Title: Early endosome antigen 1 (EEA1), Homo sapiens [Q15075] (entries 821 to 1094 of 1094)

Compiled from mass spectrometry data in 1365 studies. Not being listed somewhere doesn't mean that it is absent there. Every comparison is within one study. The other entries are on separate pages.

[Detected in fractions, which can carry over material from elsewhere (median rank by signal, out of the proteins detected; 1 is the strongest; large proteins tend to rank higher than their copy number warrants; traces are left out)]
* keratinocytes, integrin adhesion complexes [rank 180 of 1500 (1 study)]
* prefrontal cortex, small extracellular vesicles [rank 110 of 510 (1 study)]
* K562 cells, NP-40-soluble fraction [rank 360 of 5400 (1 study)]
* MCF-7 cells, extracellular vesicles [rank 230 of 2000 (2 studies, 160 to 310)]
* placenta, extracellular matrix [rank 170 of 1100 (1 study)]
* Expi293F cells, extracellular vesicles [rank 280 of 2900 (1 study)]
* aorta, heparin cation exchange peak [rank 240 of 1900 (1 study)]
* retina, lysis buffer extract [rank 370 of 4400 (1 study)]
* blood plasma, depleted of abundant proteins [rank 270 of 2200 (3 studies, 170 to 1400)]
* spinal cord, synaptoneurosomes [rank 450 of 5500 (1 study)]
* white matter, extracellular vesicles [rank 360 of 3500 (1 study)]
* retina, RIPA buffer extract [rank 410 of 4600 (1 study)]
* SK-OV-3 cells, extracellular vesicles [rank 220 of 1200 (1 study)]
* MDA-MB-231 cells, culture medium [rank 360 of 2800 (2 studies, 140 to 590)]
* HUVEC, culture medium [rank 380 of 3100 (1 study)]
* glioblastoma cells, culture medium [rank 340 of 2300 (2 studies, 150 to 520)]
* Huh7 cells, culture medium [rank 270 of 1400 (1 study)]
* MOLM-13 cells, mitochondria [rank 330 of 2100 (1 study)]
* engineered vascular tissue, ECM-enriched extract (guanidine) [rank 660 of 7800 (1 study)]
* H1975 cells, culture medium [rank 260 of 1200 (1 study)]
* H2228 cells, culture medium [rank 280 of 1300 (1 study)]
* 3D bone model, culture medium [rank 360 of 2300 (1 study)]
* LN-308 cells, culture medium [rank 250 of 1100 (1 study)]
* LoVo cells, culture medium [rank 360 of 2100 (1 study)]
* HEK293 cells, soluble fraction [rank 520 of 4300 (1 study)]
* plasma cells, cell surface [rank 480 of 3500 (1 study)]
* BxPC-3 cells, culture medium [rank 410 of 2600 (1 study)]
* brain, sarkosyl-insoluble fraction [rank 410 of 2500 (1 study)]
* adipocytes, culture medium [rank 330 of 1600 (1 study)]
* Caco-2 cells, extracellular vesicles [rank 340 of 1700 (1 study)]
* engineered vascular tissue, soluble extract [rank 740 of 8100 (1 study)]
* LNCaP cells, extracellular vesicles [rank 510 of 3800 (1 study)]
* HS-5 cells, culture medium [rank 370 of 1900 (1 study)]
* RPE1 cells, chromatin [rank 570 of 4600 (1 study)]
* pancreatic stellate cells, culture medium [rank 390 of 2100 (1 study)]
* iPSC-derived astrocytes, extracellular vesicles [rank 530 of 3600 (1 study)]
* RL95-2 cells, extracellular vesicles [rank 340 of 1400 (1 study)]
* iPSC-derived astrocytes, extracellular vesicles (Homo sapiens with JC polyomavirus) [rank 540 of 3600 (1 study)]
* pancreatic cancer cell lines, cell surface [rank 540 of 3600 (1 study)]
* nasal epithelial cells, mucus [rank 640 of 4000 (1 study)]
* ARPE-19 cells, late endosomes [rank 500 of 2400 (1 study)]
* LoVo cells, extracellular vesicles [rank 470 of 2000 (1 study)]
* bronchial epithelial cells, mucus [rank 670 of 4000 (1 study)]
* aorta, whole extract [rank 490 of 2000 (1 study)]
* MIA PaCa-2 cells, soluble fraction [rank 500 of 2000 (1 study)]
* A549 cells, early endosomes (Homo sapiens with Influenza A virus) [rank 960 of 7400 (1 study)]
* umbilical vein endothelial cells, mitochondria [rank 620 of 2900 (1 study)]
* myotubes, culture medium [rank 570 of 2500 (1 study)]
* PANC-1 cells, culture medium [rank 620 of 2800 (1 study)]
* bronchoalveolar lavage fluid, depleted of abundant proteins [rank 500 of 1700 (1 study)]
* MIA PaCa-2 cells, culture medium [rank 620 of 2600 (2 studies, 570 to 680)]
* HEK293T cells, microsomes [rank 980 of 6400 (1 study)]
* HEK293 cells, mitochondria [rank 880 of 5200 (4 studies, 400 to 1800)]
* dental pulp stem cells, culture medium [rank 600 of 2300 (1 study)]
* PC-3 cells, membranes [rank 860 of 4600 (1 study)]
* iPSC-derived cardiac fibroblast matrix, decellularized extracellular matrix [rank 990 of 5700 (1 study)]
* naive pluripotent stem cells, chromatin [rank 980 of 5600 (1 study)]
* foreskin fibroblasts, cytoplasm [rank 1000 of 5900 (1 study)]
* seminal plasma, extracellular vesicles [rank 620 of 2200 (1 study)]
* pancreatic ductal adenocarcinoma cells, secretome [rank 760 of 3100 (1 study)]
* RPE1 cells, DNA-protein cross-links [rank 660 of 2200 (1 study)]
* brain white matter, myelin [rank 950 of 4600 (1 study)]
* MRC-5 cells, membranes [rank 770 of 2800 (1 study)]
* HEK293 cells, culture medium [rank 760 of 2500 (1 study)]
* ASC52telo cells, extracellular vesicles [rank 930 of 3700 (1 study)]
* metastatic melanoma tissue, extracellular vesicles [rank 1200 of 6000 (1 study)]
* Jurkat cells, extracellular vesicles [rank 1000 of 4600 (1 study)]
* A549 cells, late endosomes (Homo sapiens with Influenza A virus) [rank 1300 of 7200 (1 study)]
* HEK293T cells, REEP5-positive ER membrane vesicles [rank 960 of 3700 (1 study)]
* PC-3 cells, extracellular vesicles [rank 990 of 3600 (1 study)]
* angular gyrus, sarkosyl-insoluble fraction [rank 1500 of 7500 (1 study)]
* MDA-MB-231 cells, cytosol [rank 1100 of 4200 (1 study)]
* virions (Zaire ebolavirus with Homo sapiens) [rank 980 of 3300 (1 study)]
* MDA-MB-231 cells, membranes [rank 1200 of 4300 (1 study)]
* glioblastoma cells, mitochondria-associated membranes [rank 1600 of 7500 (1 study)]
* SW480 cells, culture medium [rank 1400 of 5100 (1 study)]
* IMR-90 cells, insoluble fraction [rank 1800 of 7300 (1 study)]

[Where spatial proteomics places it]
* cytoplasm [MRC-5 cells, fibroblasts]
* cytosol [HFFF2 cells, SGBS adipocytes, THP-1 cells]

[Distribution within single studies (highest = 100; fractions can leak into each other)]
* biliary tract cancer cell lines 100, central nervous system cancer cell lines 98, pleura cancer cell lines 97, urinary tract cancer cells 86, down to haematopoietic and lymphoid cancer cell lines 41
* SK-BR-3 cells 100, MCF7 cells 91, BT-549 cells 80, LCC2 cells 80, down to HCC70 cells 53
* T47D cells 100, MCF7 cells 68, HCC1419 cells 66, MDA-MB-157 cells 65, down to SUM149PT cells 41
* SUM185PE cells 100, HCC1937 cells 72, MDA-MB-231 cells 61, MDA-MB-453 cells 53, down to HCC2157 cells 19
* hepatic stellate cells 100, liver sinusoidal endothelial cells 64, Kupffer cells 33, hepatocytes 23
* foreskin fibroblasts 100, embryoid bodies 23, induced pluripotent stem cells 21
* RKO cells 100, HT-29 cells 56, induced pluripotent stem cells 49
* foreskin fibroblasts 100, embryoid bodies 43, embryonic stem cells 30
* foreskin fibroblasts 100, embryoid bodies 54, embryonic stem cells 36
* ACHN cells 100, ECRF24 cells 86, Caki-1 cells 45, A-498 cells 37, down to Caki-2 cells 24
* OCI-AML3 cells 100, NB4 cells 92, ML-2 cells 78, OCI-AML2 cells 78, down to MM6 cells 13
* G-361 cells 100, A375 cells 34, RPMI-7951 cells 32, SK-MEL-3 cells 25, down to SH-4 cells 17
* foreskin fibroblasts 100, 2102Ep cells 21, embryonic stem cells 9
* NUGC cells 100, HFE cells 82, MKN cells 39
* HUVEC 100, iPSC-derived endothelial cells 60, induced pluripotent stem cells 14
* fractions of trophectoderm stem cells: whole 100, extracellular vesicles 22, nanovesicles 18
* CAL-33 cells 100, SK-N-AS cells 65, HEK293T cells 43, Jurkat cells 25
* RPE1 cells 100, U2OS cells 56, HEK293T cells 45, HCT116 cells 44
* SNU-387 cells 100, HLF cells 99, HLE cells 99, HepG2 cells 86, down to PH5CH hepatocytes 30
* SK-MEL-2 cells 100, SK-MEL-147 cells 57, A431 cells 42, NCI-H1975 cells 36, down to Jurkat cells 13
* Panc 10.05 cells 100, MIA PaCa-2 cells 80, SW1990 cells 75, PANC-1 cells 44, down to HPAC cells 36
* GAMG cells 100, HepG2 cells 61, RKO cells 48, U2OS cells 26, down to Jurkat cells 12
* HLE cells 100, SNU-387 cells 100, HLF cells 100, HepG2 cells 87, down to PH5CH cells 30
* GIN31 cells membranes 100, GIN28 cells membranes 79, GIN8 cells membranes 75, astrocytes membranes 30
* pancreatic stellate cells 100, PANC-1 and stellate cell co-culture 44, PANC-1 cells 33
* pancreatic stellate cells 100, PANC-1 and stellate cell co-culture 37, PANC-1 cells 29
* SK-OV-3 cells 100, JHOC-5 cells 91, ES-2 cells 84, A2780 cells 62, down to IGROV1 cells 24
* fractions of neural stem cells: cytosol 100, whole 81, nucleus 30
* MOLM-16 cells 100, NOMO-1 cells 52, K562 cells 49
* fractions of aorta: heparin cation exchange peak 100, whole extract 18, anion exchange late peak 12

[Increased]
* 6 Gy irradiation (48 h) vs untreated, in PBRM1 knockout cells, in human 1BR3-hTERT immortalized fibroblasts: 1.5-fold (n=2)
* dBET6-resistant vs parental, in human A1847 ovarian cancer cells: 1.5-fold (n=4)
* bleomycin (60 ug/mL, 72 h) vs DMSO control, in human A549 lung adenocarcinoma cells: 1.5-fold (n=5)
* dexamethasone (1 µM, 48 h) vs untreated, in human A549 lung adenocarcinoma cells: 1.7-fold (n=4)
* 24 h after induction vs uninduced, both DMSO vehicle, in chromatin fraction of human BLaER1 cells: 1.7-fold (n=3)
* BT-549 triple-negative breast cancer cells vs non-tumorigenic MCF-10A cells, in human BT-549 breast cancer cells vs human MCF-10A breast epithelial cells: 2.1-fold (n=9)
* day 70 vs day 0 of differentiation, in human cerebral organoids derived from stem cells: 1.3-fold (n=4)
* day 120 vs day 0 of differentiation, in human cerebral organoids derived from stem cells: 1.6-fold (n=4)
* Torin plus ATR inhibitor vs Torin alone, in cultured human cells (FamB set): 1.9-fold (n=4)
* conversion into adipocyte-like cells vs non-converted fibroblasts, in normal human dermal fibroblasts cultured in vitro: 1.8-fold (n=6)
* 120 days of differentiation vs undifferentiated stem cells, in human neocortex-derived neuroepithelial stem cell cultures: 1.6-fold (n=2)
* 3D bioreactor vs 2D plate culture, exomeres, in conditioned medium of human DiFi colorectal cancer cells: 11-fold (n=3)
* 3D bioreactor vs 2D plate culture, supermeres, in conditioned medium of human DiFi colorectal cancer cells: 3.3-fold (n=3)
* embryoid body differentiation vs undifferentiated stem cells, in embryoid bodies differentiated from human H9 embryonic stem cells vs human H9 embryonic stem cells: 1.4-fold (n=3)
* embryoid body differentiation vs undifferentiated stem cells, in embryoid bodies differentiated from human HS980 embryonic stem cells vs human HS980 embryonic stem cells: 1.5-fold (n=3)
* gefitinib-resistant HCC827/GR vs parental HCC827, in human HCC827 lung adenocarcinoma cells: 2.3-fold (n=3)
* BRG1 knockout after 8 months vs early time point, in human HCT116 colorectal cancer cells: 1.5-fold (n=2)
* day 12 of hepatogenic differentiation vs day 0 undifferentiated, in human induced pluripotent stem cells undergoing hepatogenic differentiation: 2.8-fold (n=4)
* day 12 of HC3X differentiation vs day 0 undifferentiated, in human induced pluripotent stem cells undergoing hepatogenic differentiation: 3.1-fold (n=4)
* day 20 of HC3X differentiation vs day 0 undifferentiated, in human induced pluripotent stem cells undergoing hepatogenic differentiation: 2.9-fold (n=4)
* PSTK knockout vs wild type, both treated with BSO, in human HT-1080 cells: 1.6-fold (n=5)
* ionizing radiation-induced senescence vs proliferating cells, in human hTERT RPE-1 retinal pigment epithelial cells: 2.3-fold (n=4)
* replicative senescent vs proliferative, in NP-40-soluble fraction of human IMR90 lung fibroblasts: 1.8-fold (n=4)
* replicative senescent vs proliferative, both ATP-supplemented, in NP-40-soluble fraction of human IMR90 lung fibroblasts: 1.5-fold (n=4)
* replicative senescent vs proliferative, in total lysate of human IMR90 lung fibroblasts: 1.7-fold (n=4)
* induced hepatocytes vs iPSCs, both control, in induced hepatocytes differentiated from human iPSCs in culture vs human induced pluripotent stem cells: 2.4-fold (n=5)
* Ngn2-induced neurons (18 days) vs hiPSCs, in human hiPSC-derived Ngn2-induced neurons vs human hiPSCs: 2.3-fold (n=2)
* day 2 vs day 0 of neuronal differentiation, in H9 human embryonic stem cells differentiating into induced neurons by NGN2 induction: 1.5-fold (n=2)
* day 4 vs day 0 of neuronal differentiation, in H9 human embryonic stem cells differentiating into induced neurons by NGN2 induction: 1.8-fold (n=2)
* day 6 vs day 0 of neuronal differentiation, in H9 human embryonic stem cells differentiating into induced neurons by NGN2 induction: 1.6-fold (n=2)
* day 8 vs day 0 of neuronal differentiation, in H9 human embryonic stem cells differentiating into induced neurons by NGN2 induction: 1.5-fold (n=2)
* day 10 vs day 0 of neuronal differentiation, in H9 human embryonic stem cells differentiating into induced neurons by NGN2 induction: 1.5-fold (n=2)
* 9 days of differentiation vs undifferentiated iPSCs, in human iPSC-derived NGN2-induced glial-free excitatory neurons (igNeurons) differentiated from iPSCs: 2.1-fold (n=3)
* day 40 neurons vs undifferentiated iPSCs, in human iPSC-derived NGN2-induced glial-free excitatory neurons (igNeurons) differentiated from iPSCs: 3.6-fold (n=3)
* day 60 vs day 5 of maturation, wild type, in human iPSC-derived cardiomyocytes: 2.1-fold (n=3)
* iPSC-derived endothelial cells (day 21) vs undifferentiated iPSCs, in human iPSC-derived endothelial cells vs human induced pluripotent stem cells: 4.3-fold (n=3)
* day 17 of differentiation vs day 0, in human induced pluripotent stem cells differentiated into keratinocytes in culture: 4.8-fold (n=5)
* day 10 of neuronal differentiation vs undifferentiated iPSCs, in human KOLF2.1J iPSCs differentiated into neurons in culture: 2.2-fold (n=5)
* day 14 of neuronal differentiation vs undifferentiated iPSCs, in human KOLF2.1J iPSCs differentiated into neurons in culture: 2.1-fold (n=5)
* day 21 of neuronal differentiation vs undifferentiated iPSCs, in human KOLF2.1J iPSCs differentiated into neurons in culture: 1.9-fold (n=5)
* day 28 of neuronal differentiation vs undifferentiated iPSCs, in human KOLF2.1J iPSCs differentiated into neurons in culture: 2.1-fold (n=5)
* day 4 of differentiation vs day 0 iPSCs, in human Ff-I01 iPSCs differentiated into hepatocyte-like cells in 2D culture: 1.4-fold (n=2)
* day 7 of differentiation vs day 0 iPSCs, in human Ff-I01 iPSCs differentiated into hepatocyte-like cells in 2D culture: 1.9-fold (n=3)
* day 9 of differentiation vs day 0 iPSCs, in human Ff-I01 iPSCs differentiated into hepatocyte-like cells in 2D culture: 2.1-fold (n=3)
* day 11 of differentiation vs day 0 iPSCs, in human Ff-I01 iPSCs differentiated into hepatocyte-like cells in 2D culture: 2.3-fold (n=3); this study has 3 more such comparisons
* erdafitinib-resistant vs parental, in human JMSU1 bladder cancer cells: 1.6-fold (n=3)
* PMA vs untreated, in SNORD127-inactivated cells, in human K562 cells with SNORD127 gene inactivated: 2-fold (n=3)
* PMA vs untreated, in SNORD98-inactivated cells, in human K562 cells with SNORD98 gene inactivated: 1.9-fold (n=4)
* PMA vs untreated, in SNORD91A-inactivated cells, in human K562 cells with SNORD91A gene inactivated: 1.7-fold (n=4)
* heat shock (1 h recovery) vs mock shock, in NP-40-soluble proteins of human K562 cells: 1.3-fold (n=3)
* chromophobe renal cell carcinoma tumour vs adjacent healthy kidney tissue, in adjacent non-tumour kidney tissue from patients with chromophobe renal cell carcinoma: 3.2-fold (n=10)
* severe alcohol-related hepatitis vs healthy liver, in RIPA-soluble protein fraction of human liver tissue: 2.1-fold (n=11)
* M2 macrophages vs monocytes, in monocyte-derived myeloid cells from healthy human blood donors vs monocytes from healthy human blood donors: 2.1-fold (n=3)
* STARD7 shRNA knockdown vs control shRNA, in human MCF7 breast cancer cells: 2.3-fold (n=3)
* tamoxifen-resistant (TAMR) vs parental, both serum-starved and unstimulated, in human MCF7 breast cancer cells: 1.8-fold (n=3)
* palbociclib (7 days) vs DMSO, in serum-containing medium, in human MDA-MB-231 breast cancer cells: 1.5-fold (n=2)
* palbociclib (7 days) vs DMSO, serum-free medium for the last 24 h, in human MDA-MB-231 breast cancer cells: 1.5-fold (n=3)
* palbociclib (7 days) vs DMSO, in serum-free culture medium of human MDA-MB-231 breast cancer cells: 1.4-fold (n=3)
* radioresistant vs parental (radiosensitive), in human MDA-MB-231 triple-negative breast cancer cells: 1.9-fold (n=3)
* PMA (96 h) vs untreated, in human MO3.13 oligodendroglial cell line: 1.5-fold (n=3)
* LPS (100 ng/ml, 4 h) vs unstimulated, in CD14+ monocytes purified from human peripheral blood and cultured 4 h in RPMI with 5% FCS: 1.6-fold (n=5)
* BCL2 inhibitor (72 h) vs DMSO, in human high-grade serous ovarian cancer cells: 1.7-fold (n=3)
* acinar cell carcinoma vs normal, in formalin-fixed paraffin-embedded pancreas tissue from people: 2.2-fold (n=9)
* pancreatoblastoma vs normal, in formalin-fixed paraffin-embedded pancreas tissue from people: 1.6-fold (n=9)
* pancreatic ductal adenocarcinoma vs normal, in formalin-fixed paraffin-embedded pancreas tissue from people: 1.7-fold (n=9)
* day 59 duct-like organoids vs day 13 pancreatic progenitors, in pancreatic cells differentiated in vitro from human embryonic stem cell line HUES8: 1.5-fold (n=3)
* CHI3L1 overexpression vs empty vector, in patient-derived glioblastoma cell lines grown as neurospheres: 1.5-fold (n=5)
* STAU1 knockdown vs control, in human RD embryonal rhabdomyosarcoma cells: 1.5-fold (n=3)
* day 8 vs day 0 of neuronal induction, 2D culture, in human ReNcell neural stem cells differentiated into neurons: 1.4-fold (n=2)
* day 18 vs day 0 of neuronal induction, 2D culture, in human ReNcell neural stem cells differentiated into neurons: 1.3-fold (n=2)
* palbociclib 6 days vs 2 days, in human RPE1 cells arrested in G1 with palbociclib: 1.4-fold (n=3)
* enlarged cells vs contact-inhibited cells, both in palbociclib for 6 days, in human RPE1 cells arrested in G1 with palbociclib: 1.4-fold (n=3)
* FT671 vs DMSO, undifferentiated, in human SH-SY5Y neuroblastoma cells: 2.1-fold (n=3)
* retinoic acid then retinoic acid plus TPA in 10% FBS for 6 days vs undifferentiated, in human SH-SY5Y neuroblastoma cells: 1.5-fold (n=3)
* MZ1-resistant vs parental, in human SUM159 breast cancer cells: 1.6-fold (n=4)
* SW620 vs SW480 cells, in human SW620 colorectal adenocarcinoma cells vs human SW480 colorectal adenocarcinoma cells: 1.4-fold (n=3)
* TNF plus cycloheximide (4 h) vs before treatment, in culture supernatant of human THP-1 cells: 2.5-fold (n=4)
* TNF plus cycloheximide (24 h) vs before treatment, in culture supernatant of human THP-1 cells: 3.4-fold (n=4)
* PMA-differentiated M0 macrophages vs undifferentiated THP-1 monocytes, in PMA-differentiated human THP-1 macrophages vs human THP-1 cells: 1.6-fold (n=3)
* TBXT-inhibiting DARPin D4 vs control DARPin E3_5, both with IGFBP3 knockout, in human UM-Chor1 chordoma cells expressing Cas9: 1.7-fold (n=3)
* aging vs control, in human WI-38 fibroblast cells: 2.1-fold

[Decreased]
* 6-thioguanine vs untreated, in parental cells, in human A375 melanoma cells: 3.7-fold (n=3, technical repeats)
* TGS1 knockdown vs control shRNA, in human acute myeloid leukaemia cells: 1.5-fold (n=3)
* SARS-CoV-2 infection vs mock, in primary human brain astrocytes cultured from healthy cortical tissue: 1.4-fold (n=3)
* adipogenic differentiation (14 days) vs undifferentiated, in human bone marrow-derived mesenchymal stromal cells expanded in culture: 2.7-fold (n=5)
* Barrett's esophagus vs normal esophagus, in esophageal biopsies from humans: 1.9-fold (n=5)
* neoplastic parenchyma vs histologically healthy acinar parenchyma, in microdissected parenchymal regions of pancreas from pancreatic ductal adenocarcinoma patients: 2.3-fold (n=9)
* NAA35 knockout vs wild type, in human HAP1 cells: 5.4-fold (n=4)
* MG132 vs DMSO in complete medium, in human HEK293T cells: 1.8-fold (n=4)
* MG132 vs DMSO in cysteine-free medium, in human HEK293T cells: 2.1-fold (n=4)
* RSL3 vs vehicle (DMSO), in human HT-1080 fibrosarcoma cells: 1.4-fold (n=3)
* MERS-CoV infection (24 h) vs mock, in human Huh7 hepatoma cells: 1.4-fold (n=3)
* iPSC 201B7 vs parental dermal fibroblasts, in human induced pluripotent stem cells 201B7 vs human dermal fibroblasts HDF1388 in culture: 9.1-fold (n=3)
* passage 0 vs day 17 of differentiation, in human induced pluripotent stem cells differentiated into keratinocytes in culture: 1.9-fold (n=5)
* day 5 vs day 3 of doxycycline-induced NGN3 differentiation, in human NGN3-inducible iPSC-derived neurons (NGN3m line) differentiated in culture: 1.6-fold (n=3)
* chronic BRAF-inhibitor resistant vs parental, both DMSO-treated, in human K029A melanoma cells: 1.4-fold (n=3)
* imatinib-resistant ImR vs parental K562, both drug-free, in human K562 chronic myeloid leukemia cells and their imatinib-resistant derivative ImR: 1.4-fold (n=4)
* day 34 vs day 22 of differentiation, in kidney organoids differentiated from human induced pluripotent stem cells: 1.6-fold (n=3)
* lymphocyte-rich hepatocellular carcinoma vs adjacent normal tissue, in formalin-fixed paraffin-embedded liver tissue from patients with hepatocellular carcinoma: 1.9-fold (n=13)
* apalutamide-resistant vs parental, in human LNCaP prostate cancer cells grown in 2D culture: quantified only in Parental 2D (n=3)
* lung adenocarcinoma vs matched adjacent normal lung, in surgically resected lung tissue from lung adenocarcinoma patients: 2.9-fold (n=22)
* CL1-5 cell line vs CL1-0 cell line, in membrane proteins from human lung adenocarcinoma cell lines: 1.6-fold (n=3)
* long-term estrogen deprivation vs parental regular medium, in human MCF7 breast cancer cells: 1.6-fold (n=3)
* IGF1 supplementation vs none, day 5 of differentiation, in primary human myotubes differentiated in culture from skeletal muscle myoblasts in serum-free medium: 1.6-fold (n=4)
* IGF1 supplementation vs none, day 7 of differentiation, in primary human myotubes differentiated in culture from skeletal muscle myoblasts in serum-free medium: 1.6-fold (n=4)
* IGF1 supplementation vs none, day 10 of differentiation, in primary human myotubes differentiated in culture from skeletal muscle myoblasts in serum-free medium: 1.5-fold (n=4)
* rosiglitazone vs DMSO (8 days), in in vitro differentiated human SGBS adipocytes: 1.8-fold (n=3)
* 10 µM TBBPS vs DMSO (8 days), in in vitro differentiated human SGBS adipocytes: 1.6-fold (n=4)

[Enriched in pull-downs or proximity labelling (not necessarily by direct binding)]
* HA-SARS-CoV ORF3a pull-down vs control pull-down, in anti-HA pull-downs from human A549 cells expressing HA-tagged viral proteins: quantified only in SARS ORF3a (n=4)
* APEX-KCNK3 pull-down vs YFP or empty-vector control, in streptavidin pull-downs of biotinylated proteins from human cells expressing APEX constructs: quantified only in APEX-KCNK3 (n=3)
* biotin labeling vs no biotin, both after bafilomycin A1 pretreatment, in streptavidin pull-downs from human cells expressing miniTurbo-OPTN-GFP: 4.4-fold (n=4)
* HA lysosome IP vs FLAG control IP, both DMSO-treated, in lysosome immunoprecipitates (LysoIP, HA-tagged) from patient-derived glioblastoma stem-like cells vs FLAG-tag control immunoprecipitates from patient-derived glioblastoma stem-like cells: 12-fold (n=4)
* HA lysosome IP vs FLAG control IP, both mepazine-treated, in lysosome immunoprecipitates (LysoIP, HA-tagged) from patient-derived glioblastoma stem-like cells vs FLAG-tag control immunoprecipitates from patient-derived glioblastoma stem-like cells: 15-fold (n=4)
* APEX2-CFTR WT pull-down vs non-transfected cells, in streptavidin pull-downs of biotinylated proteins from human HEK293 cells: 8.7-fold (n=3)
* DOR-APEX2 pull-down vs cytoplasmic GFP-APEX2 pull-down, both with non-targeting siRNA, in streptavidin pull-downs of APEX2-biotinylated proteins from human HEK293 Flp-In cells: 3.5-fold (n=3)
* APEX2-SEC13 vs APEX2 alone, in parental cells, in human 293T cells expressing APEX2 alone or APEX2-tagged ER exit site components: quantified only in PAR SEC13 (n=4)
* APEX2-SEC16A vs APEX2 alone, in TECPR2 mutant cells, in human 293T cells expressing APEX2 alone or APEX2-tagged ER exit site components: quantified only in MUT SEC16A (n=4)
* APEX2-SEC23A vs APEX2 alone, in TECPR2 mutant cells, in human 293T cells expressing APEX2 alone or APEX2-tagged ER exit site components: quantified only in MUT SEC23A (n=4)
* endosome APEX2 (2xFYVE) vs cytosolic APEX2 (NES), in streptavidin pull-downs of APEX2-biotinylated proteins from human HEK293T cells: 6.6-fold (n=3)
* late endosome/lysosome APEX2 (LAMTOR1) vs cytosolic APEX2 (NES), in streptavidin pull-downs of APEX2-biotinylated proteins from human HEK293T cells: 2.8-fold (n=3)
* p53 pull-down vs IgG control, in starvation medium, in anti-p53 (DO1) RIME pull-downs from nuclei of human HepG2 cells: 66-fold (n=3)
* IFNAR1-TurboID vs Lyn11-GFP-TurboID, both with IFN-α2 for 20 min, in streptavidin pull-downs of biotinylated proteins from human MRC-5/hTERT lung fibroblasts expressing TurboID fusions: quantified only in IFNAR1 20 min (n=3)

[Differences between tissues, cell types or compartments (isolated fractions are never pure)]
* embryonal carcinoma cells vs foreskin fibroblasts, in Homo sapiens: 3.8-fold lower (n=3)
* heparin cation exchange peak vs protein extract, in guanidine-HCl extracts of thoracic aortic aneurysm tissue from patients: 5-fold higher (n=4)
* cancer-associated fibroblasts vs cancer cell lines, in Homo sapiens: 2.4-fold higher (n=3)
* P1 subpopulation vs unfractionated bulk sEVs, in Homo sapiens cardiac progenitor cells extracellular vesicles: quantified only in Bulk sEVs (n=4)
* P2 subpopulation vs unfractionated bulk sEVs, in Homo sapiens cardiac progenitor cells extracellular vesicles: 1.8-fold higher (n=4)
* P1 vs P2 subpopulation, in small extracellular vesicles from human cardiac progenitor cell cultures, SEC-separated: quantified only in P2 middle (n=4)
* nucleus vs cytosol, resting cells, in Homo sapiens CD4+ T cells: 3.3-fold lower (n=3)
* membrane/organelle fraction vs cytosol, resting cells, in Homo sapiens CD4+ T cells: 1.5-fold lower (n=3)
* isolated cerebral vessels vs bulk cortical tissue, in cortical brain tissue of healthy adult humans: 2.1-fold lower (n=4)
* supermeres vs extracellular vesicle pellet, 2D culture, in conditioned medium of human DiFi colorectal cancer cells: quantified only in Supermere 2D (n=3)
* embryonic stem cells vs foreskin fibroblasts, in Homo sapiens: 9.4-fold lower (n=3)
* fibroblasts vs embryonic stem cells, in Homo sapiens: 2.1-fold higher (n=3)
* fibroblastic foci vs IPF alveoli, in laser-capture microdissected formalin-fixed lung tissue from humans: 5-fold higher (n=12)
* fibroblasts vs iPSCs, in Homo sapiens: 4.7-fold higher (n=3)
* foreskin fibroblasts vs H9 embryonic stem cells, in Homo sapiens: 3.3-fold higher (n=3)
* foreskin fibroblasts vs HS980 embryonic stem cells, in Homo sapiens: 2.7-fold higher (n=3)
* nuclear vs cytoplasmic fraction, mock-infected, in Homo sapiens foreskin fibroblasts: 5.7-fold lower (n=3)
* immortalized HCMEC/D3 cells vs primary HBMVEC, in Homo sapiens: 1.6-fold lower (n=3)
* HCT116 vs HCT15 cells, both with BSA vehicle, in Homo sapiens: 1.9-fold lower (n=6)
* nuclear fraction vs cytoplasmic fraction, in Homo sapiens HEK293F cells: 1.6-fold higher (n=4)
* hepatic stellate cells vs hepatocytes, in Homo sapiens: 4.4-fold higher (n=3)
* HepG2 cells vs PH5CH hepatocytes, in Homo sapiens: 2.8-fold higher (n=3)
* HLE cells vs PH5CH hepatocytes, in Homo sapiens: 3.2-fold higher (n=3)
* Huh-7 Lunet hepatoma cells vs HEK293 cells, in Homo sapiens: 2.6-fold higher (n=4)
* HUVECs vs iPSCs, in Homo sapiens: 7-fold higher (n=3)
* 100,000 g pellet vs 10,000 g pellet, in extracellular vesicles from conditioned medium of human Jurkat cells: 4.3-fold higher (n=3)
* KURAMOCHI vs OVSAHO cells, in Homo sapiens: 1.6-fold lower (n=6)
* liver sinusoidal endothelial cells vs hepatocytes, in Homo sapiens: 2.8-fold higher (n=3)
* nucleus vs whole cell input, in human neural stem cells: 2.4-fold lower (n=4)
* nucleus vs cytosol, in human neural stem cells: 2.9-fold lower (n=4)
* stroma vs tumor epithelium, in Homo sapiens: 2.4-fold higher (n=15)
* large EVs vs small EVs, both from non-demented controls, in Homo sapiens prefrontal cortex: 54-fold lower (n=3, technical repeats)
* RKO cells vs iPSCs, in Homo sapiens: 2-fold higher (n=3)
* fast-twitch vs slow-twitch fibers, before training, in Homo sapiens skeletal muscle fibers: 3.5-fold lower (n=5)
* extruded nanovesicles vs whole cell lysate, in Homo sapiens trophectoderm stem cells: 6.1-fold lower (n=5)
* extracellular vesicles vs whole cell lysate, in Homo sapiens trophectoderm stem cells: 4.1-fold lower (n=6)

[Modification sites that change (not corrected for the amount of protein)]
* K923 acetylation (Q15075): HDAC3 knockout with catalytically inactive HDAC3 vs wild type, in human HAP1 cells: 1.5-fold lower (n=3)
* S356 phosphorylation (Q15075): 10% serum (10 min) vs untreated, in human cardiac myocytes (HCM) in culture: 3.4-fold lower (n=4)
* S356 phosphorylation (Q15075): 10% serum (10 min) vs untreated, in human DLD-1 cells: 1.9-fold lower (n=4)
* S356 phosphorylation (Q15075): 10% serum (10 min) vs untreated, in human HaCaT cells: 3.5-fold lower (n=4)
* S359 phosphorylation (Q15075): 10% serum (10 min) vs untreated, in human DLD-1 cells: 3.4-fold lower (n=4)
* S52 phosphorylation (Q15075): vvDD-IL2 vaccinia virus infection vs mock, in human PANC-1 pancreatic carcinoma cells: 1.6-fold lower (n=4)
* S52 phosphorylation (Q15075): 2 µM rosiglitazone vs solvent control, in differentiated human SGBS adipocytes at day 12: 2.1-fold lower (n=4)